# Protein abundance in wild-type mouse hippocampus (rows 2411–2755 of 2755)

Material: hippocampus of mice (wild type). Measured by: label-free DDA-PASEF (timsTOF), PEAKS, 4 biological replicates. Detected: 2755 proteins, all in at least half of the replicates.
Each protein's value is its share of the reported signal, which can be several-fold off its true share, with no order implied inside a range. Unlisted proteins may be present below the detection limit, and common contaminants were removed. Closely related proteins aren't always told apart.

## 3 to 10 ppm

| Gene name | Protein |
| --- | --- |
| Abcb7 | Iron-sulfur clusters transporter ABCB7, mitochondrial |
| Abcf1 | ATP-binding cassette sub-family F member 1 |
| Ablim1 | Actin-binding LIM protein 1 |
| Abraxas2 | BRISC complex subunit Abraxas 2 |
| Acadsb | Short/branched chain specific acyl-CoA dehydrogenase, mitochondrial |
| Acot1 | Acyl-coenzyme A thioesterase 1 |
| Acsl5 | Long-chain-fatty-acid--CoA ligase 5 |
| Adcy5 | Adenylate cyclase type 5 |
| Adcyap1r1 | Pituitary adenylate cyclase-activating polypeptide type I receptor |
| Ahi1 | Jouberin |
| Akap7 | A-kinase anchor protein 7 isoform alpha |
| Akr1b7 | Aldo-keto reductase family 1 member B7 |
| Aldh1l2 | Mitochondrial 10-formyltetrahydrofolate dehydrogenase |
| Amer2 | APC membrane recruitment protein 2 |
| Anp32b | Acidic leucine-rich nuclear phosphoprotein 32 family member B |
| Anp32e | Acidic leucine-rich nuclear phosphoprotein 32 family member E |
| Ap3m1 | AP-3 complex subunit mu-1 |
| Arfgef1 | Brefeldin A-inhibited guanine nucleotide-exchange protein 1 |
| Arhgap23 | Rho GTPase-activating protein 23 |
| Arhgap32 | Rho GTPase-activating protein 32 |
| Armc8 | Armadillo repeat-containing protein 8 |
| Arpin | Arpin |
| Arsa | Arylsulfatase A |
| Asap1 | Arf-GAP with SH3 domain, ANK repeat and PH domain-containing protein 1 |
| Asphd2 | Aspartate beta-hydroxylase domain-containing protein 2 |
| Atxn2l | Ataxin-2-like protein |
| Avl9 | Late secretory pathway protein AVL9 homolog |
| Babam2 | BRISC and BRCA1-A complex member 2 |
| Bag5 | BAG family molecular chaperone regulator 5 |
| Btbd17 | BTB/POZ domain-containing protein 17 |
| C1qb | Complement C1q subcomponent subunit B |
| Cab39l | Calcium-binding protein 39-like |
| Cacng3 | Voltage-dependent calcium channel gamma-3 subunit |
| Cbs | Cystathionine beta-synthase |
| Ccdc177 | Coiled-coil domain-containing protein 177 |
| Ccdc43 | Coiled-coil domain-containing protein 43 |
| Cd38 | ADP-ribosyl cyclase/cyclic ADP-ribose hydrolase 1 |
| Cdk14 | Cyclin-dependent kinase 14 |
| Cdv3 | Protein CDV3 |
| Celf1 | CUGBP Elav-like family member 1 |
| Cers1 | Ceramide synthase 1 |
| Cnbd2 | Cyclic nucleotide-binding domain-containing protein 2 |
| Coa6 | Cytochrome c oxidase assembly factor 6 homolog |
| Cops7b | COP9 signalosome complex subunit 7b |
| Coro2a | Coronin-2A |
| Crtc1 | CREB-regulated transcription coactivator 1 |
| Ctsa | Lysosomal protective protein |
| Ctsf | Cathepsin F |
| Cyth1 | Cytohesin-1 |
| Cyth3 | Cytohesin-3 |
| Dagla | Diacylglycerol lipase-alpha |
| Dbt | Lipoamide acyltransferase component of branched-chain alpha-keto acid dehydrogenase complex, mitochondrial |
| Ddt | D-dopachrome decarboxylase |
| Dgkz | Diacylglycerol kinase zeta |
| Dguok | Deoxyguanosine kinase, mitochondrial |
| Dhx30 | ATP-dependent RNA helicase DHX30 |
| Dkk3 | Dickkopf-related protein 3 |
| Dnajb4 | DnaJ homolog subfamily B member 4 |
| Dnajc7 | DnaJ homolog subfamily C member 7 |
| Efr3b | Protein EFR3 homolog B |
| Eif4g3 | Eukaryotic translation initiation factor 4 gamma 3 |
| Elfn2 | Protein phosphatase 1 regulatory subunit 29 |
| Elp3 | Elongator complex protein 3 |
| Ephb2 | Ephrin type-B receptor 2 |
| Ephx1 | Epoxide hydrolase 1 |
| Esyt2 | Extended synaptotagmin-2 |
| Faf2 | FAS-associated factor 2 |
| Fam171a2 | Protein FAM171A2 |
| Fbxo22 | F-box only protein 22 |
| Fgf1 | Fibroblast growth factor 1 |
| Fn3krp | Ketosamine-3-kinase |
| Gart | Trifunctional purine biosynthetic protein adenosine-3 |
| Gfm1 | Elongation factor G, mitochondrial |
| Gpc4 | Glypican-4 |
| Gpc5 | Glypican-5 |
| Gpsm1 | G-protein-signaling modulator 1 |
| Gsdme | Gasdermin-E |
| Gtf2i | General transcription factor II-I |
| Gtpbp1 | GTP-binding protein 1 |
| Habp4 | Intracellular hyaluronan-binding protein 4 |
| Haghl | Hydroxyacylglutathione hydrolase-like protein |
| Hapln4 | Hyaluronan and proteoglycan link protein 4 |
| Hsdl2 | Hydroxysteroid dehydrogenase-like protein 2 |
| Igbp1 | Immunoglobulin-binding protein 1 |
| Igsf1 | Immunoglobulin superfamily member 1 |
| Iqsec2 | IQ motif and SEC7 domain-containing protein 2 |
| Itsn2 | Intersectin-2 |
| Kcna1 | Potassium voltage-gated channel subfamily A member 1 |
| Kcna2 | Potassium voltage-gated channel subfamily A member 2 |
| Kif3a | Kinesin-like protein KIF3A |
| Kras | GTPase KRas |
| Krt7 | Keratin, type II cytoskeletal 7 |
| Lamtor3 | Ragulator complex protein LAMTOR3 |
| Lrrc8a | Volume-regulated anion channel subunit LRRC8A |
| Lsm7 | U6 snRNA-associated Sm-like protein LSm7 |
| Luc7l2 | Putative RNA-binding protein Luc7-like 2 |
| Lzic | Protein LZIC |
| Mapk9 | Mitogen-activated protein kinase 9 |
| Marchf5 | E3 ubiquitin-protein ligase MARCHF5 |
| Mark2 | Serine/threonine-protein kinase MARK2 |
| Mark4 | MAP/microtubule affinity-regulating kinase 4 |
| Mast1 | Microtubule-associated serine/threonine-protein kinase 1 |
| Mboat7 | Membrane-bound acylglycerophosphatidylinositol O-acyltransferase MBOAT7 |
| Mcts1 | Malignant T-cell-amplified sequence 1 |
| Mobp | Myelin-associated oligodendrocyte basic protein |
| Mrpl40 | Large ribosomal subunit protein mL40 |
| Mrps23 | Small ribosomal subunit protein mS23 |
| Mrps9 | Small ribosomal subunit protein uS9m |
| Msra | Mitochondrial peptide methionine sulfoxide reductase |
| Mta2 | Metastasis-associated protein MTA2 |
| Mtmr2 | Phosphatidylinositol-3,5-bisphosphate 3-phosphatase MTMR2 |
| Mtss2 | Protein MTSS 2 |
| Myl9 | Myosin regulatory light polypeptide 9 |
| Neo1 | Neogenin |
| Nlgn2 | Neuroligin-2 |
| Nmral1 | NmrA-like family domain-containing protein 1 |
| Nmt2 | Glycylpeptide N-tetradecanoyltransferase 2 |
| Nop58 | Nucleolar protein 58 |
| Nrbp2 | Nuclear receptor-binding protein 2 |
| Nt5c3a | Cytosolic 5'-nucleotidase 3A |
| Nudt4 | Diphosphoinositol polyphosphate phosphohydrolase 2 |
| Nup155 | Nuclear pore complex protein Nup155 |
| Nup54 | Nuclear pore complex protein Nup54 |
| Nup93 | Nuclear pore complex protein Nup93 |
| Oplah | 5-oxoprolinase |
| Osbpl2 | Oxysterol-binding protein-related protein 2 |
| Osbpl8 | Oxysterol-binding protein-related protein 8 |
| Palmd | Palmdelphin |
| Pbdc1 | Protein PBDC1 |
| Pcnp | PEST proteolytic signal-containing nuclear protein |
| Pgam2 | Phosphoglycerate mutase 2 |
| Pik3c3 | Phosphatidylinositol 3-kinase catalytic subunit type 3 |
| Plcl1 | Inactive phospholipase C-like protein 1 |
| Plxnb2 | Plexin-B2 |
| Prkcd | Protein kinase C delta type |
| Prkra | Interferon-inducible double-stranded RNA-dependent protein kinase activator A |
| Prom1 | Prominin-1 |
| Prp4k | Serine/threonine-protein kinase PRP4 homolog |
| Prps2 | Ribose-phosphate pyrophosphokinase 2 |
| Prrc1 | Protein PRRC1 |
| Prrt3 | Proline-rich transmembrane protein 3 |
| Ptbp1 | Polypyrimidine tract-binding protein 1 |
| Ptprn | Receptor-type tyrosine-protein phosphatase-like N |
| Rab30 | Ras-related protein Rab-30 |
| Rab33a | Ras-related protein Rab-33A |
| Rab9a | Ras-related protein Rab-9A |
| Rad23a | UV excision repair protein RAD23 homolog A |
| Ralb | Ras-related protein Ral-B |
| Rasa3 | Ras GTPase-activating protein 3 |
| Reep2 | Receptor expression-enhancing protein 2 |
| Ric8a | Chaperone Ric-8A |
| Robo2 | Roundabout homolog 2 |
| Rrbp1 | Ribosome-binding protein 1 |
| Sarm1 | NAD(+) hydrolase SARM1 |
| Scg3 | Secretogranin-3 |
| Scg5 | Neuroendocrine protein 7B2 |
| Serpina1e | Alpha-1-antitrypsin 1-5 |
| Setd3 | Actin-histidine N-methyltransferase |
| Setdb1 | Histone-lysine N-methyltransferase SETDB1 |
| Sf3a1 | Splicing factor 3A subunit 1 |
| Slc25a20 | Mitochondrial carnitine/acylcarnitine carrier protein |
| Slc39a7 | Zinc transporter SLC39A7 |
| Slc7a8 | Large neutral amino acids transporter small subunit 2 |
| Slc9a1 | Sodium/hydrogen exchanger 1 |
| Slirp | SRA stem-loop-interacting RNA-binding protein, mitochondrial |
| Snrnp200 | U5 small nuclear ribonucleoprotein 200 kDa helicase |
| Spag9 | C-Jun-amino-terminal kinase-interacting protein 4 |
| Srp68 | Signal recognition particle subunit SRP68 |
| Srpk2 | SRSF protein kinase 2 |
| Strip1 | Striatin-interacting protein 1 |
| Stx16 | Syntaxin-16 |
| Sumo2 | Small ubiquitin-related modifier 2 |
| Syne1 | Nesprin-1 |
| Sypl1 | Synaptophysin-like protein 1 |
| Tbce | Tubulin-specific chaperone E |
| Tenm2 | Teneurin-2 |
| Thumpd1 | THUMP domain-containing protein 1 |
| Tnpo2 | Transportin-2 |
| Tpr | Nucleoprotein TPR |
| Ttc1 | Tetratricopeptide repeat protein 1 |
| Ttc9b | Tetratricopeptide repeat protein 9B |
| Ube4b | Ubiquitin conjugation factor E4 B |
| Ubxn1 | UBX domain-containing protein 1 |
| Uchl5 | Ubiquitin carboxyl-terminal hydrolase isozyme L5 |
| Usp10 | Ubiquitin carboxyl-terminal hydrolase 10 |
| Vps16 | Vacuolar protein sorting-associated protein 16 homolog |
| Vps26c | Vacuolar protein sorting-associated protein 26C |
| Vps28 | Vacuolar protein sorting-associated protein 28 homolog |
| Vps33a | Vacuolar protein sorting-associated protein 33A |
| Vps37c | Vacuolar protein sorting-associated protein 37C |
| Wipi2 | WD repeat domain phosphoinositide-interacting protein 2 |

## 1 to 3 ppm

| Symbol | Protein name |
| --- | --- |
| Abcb1b | ATP-dependent translocase ABCB1 |
| Acads | Short-chain specific acyl-CoA dehydrogenase, mitochondrial |
| Akr1b8 | Aldose reductase-related protein 2 |
| Ank1 | Ankyrin-1 |
| Anxa2 | Annexin A2 |
| Aplp1 | Amyloid beta precursor like protein 1 |
| Bag4 | BAG family molecular chaperone regulator 4 |
| Bcas2 | Pre-mRNA-splicing factor SPF27 |
| Bclaf1 | Bcl-2-associated transcription factor 1 |
| Bcr | Breakpoint cluster region protein |
| Bcs1l | Mitochondrial chaperone BCS1 |
| Birc6 | Dual E2 ubiquitin-conjugating enzyme/E3 ubiquitin-protein ligase BIRC6 |
| Brox | BRO1 domain-containing protein BROX |
| Brsk2 | Serine/threonine-protein kinase BRSK2 |
| Cbx1 | Chromobox protein homolog 1 |
| Ccdc22 | Coiled-coil domain-containing protein 22 |
| Ccsap | Centriole, cilia and spindle-associated protein |
| Cfdp1 | Craniofacial development protein 1 |
| Chga | Chromogranin-A |
| Cluh | Clustered mitochondria protein homolog |
| Cntfr | Ciliary neurotrophic factor receptor subunit alpha |
| Cntn2 | Contactin-2 |
| Comtd1 | Catechol O-methyltransferase domain-containing protein 1 |
| Cpne2 | Copine-2 |
| Cpt1c | Palmitoyl thioesterase CPT1C |
| Dcakd | Dephospho-CoA kinase domain-containing protein |
| Ddc | Aromatic-L-amino-acid decarboxylase |
| Diablo | Diablo IAP-binding mitochondrial protein |
| Dnajc3 | DnaJ homolog subfamily C member 3 |
| Dock3 | Dedicator of cytokinesis protein 3 |
| Dtx3 | Probable E3 ubiquitin-protein ligase DTX3 |
| Eif2b5 | Translation initiation factor eIF2B subunit epsilon |
| Elmod1 | ELMO domain-containing protein 1 |
| Eml4 | Echinoderm microtubule-associated protein-like 4 |
| Enah | Protein enabled homolog |
| Ero1a | ERO1-like protein alpha |
| Fga | Fibrinogen alpha chain |
| Fgb | Fibrinogen beta chain |
| Fgfr1 | Fibroblast growth factor receptor 1 |
| Fhl2 | Four and a half LIM domains protein 2 |
| Fmnl2 | Formin-like protein 2 |
| Fnbp1 | Formin-binding protein 1 |
| Gabrb1 | Gamma-aminobutyric acid receptor subunit beta-1 |
| Gldc | Glycine dehydrogenase (decarboxylating), mitochondrial |
| Gmpr2 | GMP reductase 2 |
| Gyg1 | Glycogenin-1 |
| Hdac6 | Protein deacetylase HDAC6 |
| Hid1 | Protein HID1 |
| Homer2 | Homer protein homolog 2 |
| Hspbp1 | Hsp70-binding protein 1 |
| Itm2b | Integral membrane protein 2B |
| Katnb1 | Katanin p80 WD40 repeat-containing subunit B1 |
| Kcnip2 | A-type potassium channel modulatory protein KCNIP2 |
| Kifap3 | Kinesin-associated protein 3 |
| Letmd1 | LETM1 domain-containing protein 1 |
| Lgi3 | Leucine-rich repeat LGI family member 3 |
| Lpcat1 | Lysophosphatidylcholine acyltransferase 1 |
| Map7d1 | MAP7 domain-containing protein 1 |
| Mesd | LRP chaperone MESD |
| Mtfr1l | Mitochondrial fission regulator 1-like |
| Myo1d | Unconventional myosin-Id |
| Naa25 | N-alpha-acetyltransferase 25, NatB auxiliary subunit |
| Nav1 | Neuron navigator 1 |
| Ndufaf4 | NADH dehydrogenase [ubiquinone] 1 alpha subcomplex assembly factor 4 |
| Nova1 | RNA-binding protein Nova-1 |
| Nudt5 | ADP-sugar pyrophosphatase |
| Oscp1 | Protein OSCP1 |
| Pcyt1b | Choline-phosphate cytidylyltransferase B |
| Pdpr | Pyruvate dehydrogenase phosphatase regulatory subunit, mitochondrial |
| Pex19 | Peroxisomal biogenesis factor 19 |
| Pgbd5 | PiggyBac transposable element-derived protein 5 |
| Pgm3 | Phosphoacetylglucosamine mutase |
| Pik3r4 | Phosphoinositide 3-kinase regulatory subunit 4 |
| Pitpnb | Phosphatidylinositol transfer protein beta isoform |
| Plcd1 | 1-phosphatidylinositol 4,5-bisphosphate phosphodiesterase delta-1 |
| Plcl2 | Inactive phospholipase C-like protein 2 |
| Ppp6r3 | Serine/threonine-protein phosphatase 6 regulatory subunit 3 |
| Ptpn23 | Tyrosine-protein phosphatase non-receptor type 23 |
| Ptpn9 | Tyrosine-protein phosphatase non-receptor type 9 |
| Ptprj | Receptor-type tyrosine-protein phosphatase eta |
| Ptrh2 | Peptidyl-tRNA hydrolase 2, mitochondrial |
| Rab27b | Ras-related protein Rab-27B |
| Rab33b | Ras-related protein Rab-33B |
| Rabgap1l | Rab GTPase-activating protein 1-like |
| Ralgapa1 | Ral GTPase-activating protein subunit alpha-1 |
| Ranbp3 | Ran-binding protein 3 |
| Rcc2 | Protein RCC2 |
| Rftn2 | Raftlin-2 |
| Rimoc1 | RAB7A-interacting MON1-CCZ1 complex subunit 1 |
| Romo1 | Reactive oxygen species modulator 1 |
| Rpl22l1 | Ribosomal protein eL22-like 1 |
| Scyl2 | SCY1-like protein 2 |
| Serinc1 | Serine incorporator 1 |
| Serpina1a | Alpha-1-antitrypsin 1-1 |
| Sf3a3 | Splicing factor 3A subunit 3 |
| Sf3b5 | Splicing factor 3B subunit 5 |
| Sgsm1 | Small G protein signaling modulator 1 |
| Skt | Sickle tail protein |
| Slc30a1 | Proton-coupled zinc antiporter SLC30A1 |
| Slc30a9 | Proton-coupled zinc antiporter SLC30A9, mitochondrial |
| Slc39a12 | Zinc transporter ZIP12 |
| Slk | STE20-like serine/threonine-protein kinase |
| Smarcd1 | SWI/SNF-related matrix-associated actin-dependent regulator of chromatin subfamily D member 1 |
| Snu13 | NHP2-like protein 1 |
| Sorl1 | Sortilin-related receptor |
| Spryd4 | SPRY domain-containing protein 4 |
| Ssrp1 | FACT complex subunit SSRP1 |
| Stim2 | Stromal interaction molecule 2 |
| Stk24 | Serine/threonine-protein kinase 24 |
| Stk26 | Serine/threonine-protein kinase 26 |
| Stx8 | Syntaxin-8 |
| Stxbp3 | Syntaxin-binding protein 3 |
| Sv2c | Synaptic vesicle glycoprotein 2C |
| Tenm4 | Teneurin-4 |
| Tjp2 | Tight junction protein 2 |
| Tmem163 | Transmembrane protein 163 |
| Top2b | DNA topoisomerase 2-beta |
| Trhde | Thyrotropin-releasing hormone-degrading ectoenzyme |
| Trim32 | E3 ubiquitin-protein ligase TRIM32 |
| Trnt1 | CCA tRNA nucleotidyltransferase 1, mitochondrial |
| Tstd3 | Thiosulfate sulfurtransferase/rhodanese-like domain-containing protein 3 |
| Tuba8 | Tubulin alpha-8 chain |
| Uap1l1 | UDP-N-acetylhexosamine pyrophosphorylase-like protein 1 |
| Ufc1 | Ubiquitin-fold modifier-conjugating enzyme 1 |
| Uqcc2 | Ubiquinol-cytochrome c reductase complex assembly factor 2 |
| Usp11 | Ubiquitin carboxyl-terminal hydrolase 11 |
| Vcpip1 | Deubiquitinating protein VCPIP1 |
| Vps11 | Vacuolar protein sorting-associated protein 11 homolog |
| Xpo5 | Exportin-5 |
| Zranb2 | Zinc finger Ran-binding domain-containing protein 2 |

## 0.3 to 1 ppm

| Gene | Protein name |
| --- | --- |
| Actr10 | Actin-related protein 10 |
| Asap2 | Arf-GAP with SH3 domain, ANK repeat and PH domain-containing protein 2 |
| Baiap3 | BAI1-associated protein 3 |
| Ca8 | Carbonic anhydrase-related protein |
| Carm1 | Histone-arginine methyltransferase CARM1 |
| Chchd4 | Mitochondrial intermembrane space import and assembly protein 40 |
| Clec2l | C-type lectin domain family 2 member L |
| Cul4b | Cullin-4B |
| Eif6 | Eukaryotic translation initiation factor 6 |
| Flna | Filamin-A |
| Fry | Protein furry homolog |
| Iglon5 | IgLON family member 5 |
| Impdh2 | Inosine-5'-monophosphate dehydrogenase 2 |
| Lactb | Serine beta-lactamase-like protein LACTB, mitochondrial |
| Mrps34 | Small ribosomal subunit protein mS34 |
| Osbpl10 | Oxysterol-binding protein-related protein 10 |
| Pex14 | Peroxisomal membrane protein PEX14 |
| Rcn1 | Reticulocalbin-1 |
| Sidt1 | SID1 transmembrane family member 1 |
| Thtpa | Thiamine-triphosphatase |
| Tpm2 | Tropomyosin beta chain |
| Ube3c | Ubiquitin-protein ligase E3C |
| Znf207 | BUB3-interacting and GLEBS motif-containing protein ZNF207 |
| Znrd2 | Protein ZNRD2 |